PE P-18:0_20:1

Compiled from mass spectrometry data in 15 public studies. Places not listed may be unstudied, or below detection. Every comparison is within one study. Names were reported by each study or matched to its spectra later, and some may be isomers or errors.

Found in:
- liver (Mus musculus) [3 studies]
- brain (Mus musculus) [2 studies]
- whole body (Haemonchus contortus) [1 study]
- subcutaneous adipose tissue (Homo sapiens) [1 study]
- visceral adipose tissue (Homo sapiens) [1 study]
- hippocampus (Homo sapiens) [1 study]
- MCF-7 cells (Homo sapiens) [1 study]
- T-47D cells (Homo sapiens) [1 study]
- A549 cells (Homo sapiens) [1 study]
- dorsolateral prefrontal cortex (Homo sapiens) [1 study]
- heart (Mus musculus) [1 study]
- eye (Mus musculus) [1 study]
- kidney (Mus musculus) [1 study]
- bone marrow-derived macrophages (Mus musculus) [1 study]
- ear skin (Mus musculus) [1 study]
- embryonic fibroblasts (Mus musculus) [1 study]
- lung (Mus musculus) [1 study]
- spleen (Myotis lucifugus) [1 study]
- spleen (Myotis lucifugus with Pseudogymnoascus destructans) [1 study]

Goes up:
- TLR2 ligand (48 h) vs untreated, in bone marrow-derived macrophages from male C57BL/6J mice: 1.6× (n=4)
- TLR4 ligand (48 h) vs untreated, in bone marrow-derived macrophages from male C57BL/6J mice: 1.8× (n=4)
- TLR7 ligand (48 h) vs untreated, in bone marrow-derived macrophages from male C57BL/6J mice: 2× (n=4)
- TLR9 ligand (48 h) vs untreated, in bone marrow-derived macrophages from male C57BL/6J mice: 1.9× (n=4)
- TLR2 ligand (48 h) vs untreated, in bone marrow-derived macrophages differentiated in culture from C57BL/6J mice: 1.7× (n=4)
- TLR4 ligand (48 h) vs untreated, in bone marrow-derived macrophages differentiated in culture from C57BL/6J mice: 1.8× (n=4)
- TLR7 ligand (48 h) vs untreated, in bone marrow-derived macrophages differentiated in culture from C57BL/6J mice: 1.8× (n=4)
- TLR9 ligand (48 h) vs untreated, in bone marrow-derived macrophages differentiated in culture from C57BL/6J mice: 1.7× (n=4)
- TLR4 ligand vs untreated, in bone marrow-derived macrophages from C57BL/6J mice, wild-type: 1.6× (n=4)
- Fads2 knockout vs wild type, in liver of 8-10 week old male C57BL/6J mice: 1.6× (n=3)

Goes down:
- acetylated LDL preload vs untreated, in bone marrow-derived macrophages from male C57BL/6J mice: 2× (n=4)
- TLR4 ligand plus interferon-gamma vs untreated, in IFNAR knockout cells, in bone marrow-derived macrophages from C57BL/6J mice, IFNAR knockout: 1.7× (n=4)
- giredestrant (1 nM, 7 days) vs DMSO, in human T-47D breast cancer cells: 1.6× (n=4)
- giredestrant plus palbociclib (7 days) vs DMSO, in human T-47D breast cancer cells: 2.1× (n=4)
- obese vs lean, visceral depot, in visceral white adipose tissue pools from humans: 2.1× (n=3)